**Sodium/potassium-transporting ATPase subunit alpha (atp1a3a), Danio rerio [Q6P271]**

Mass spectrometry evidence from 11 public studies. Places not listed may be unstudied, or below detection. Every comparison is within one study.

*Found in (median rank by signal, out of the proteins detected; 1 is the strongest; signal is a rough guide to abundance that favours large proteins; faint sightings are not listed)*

- telencephalon: rank 20 of 700 (1 study)
- tectum and habenula: rank 27 of 720 (1 study)
- medulla oblongata: rank 27 of 580 (1 study)
- larva: rank 170 of 1300 (1 study)
- eye: rank 300 of 1700 (2 studies, 280 to 330)
- heart: rank 420 of 1200 (1 study)
- embryo: rank 460 of 1000 (2 studies, 96 to 820)
- larval trunk: rank 1500 of 5700 (1 study)
- sperm: rank 1500 of 4700 (1 study)
- atrium: rank 2900 of 5300 (1 study)
- ventricle: rank 3300 of 5000 (1 study)

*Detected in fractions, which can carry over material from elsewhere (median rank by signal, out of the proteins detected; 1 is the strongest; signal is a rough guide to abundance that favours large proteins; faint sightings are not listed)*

- brain, myelin: rank 31 of 480 (1 study)
- retina photoreceptors, outer segments: rank 69 of 1000 (1 study)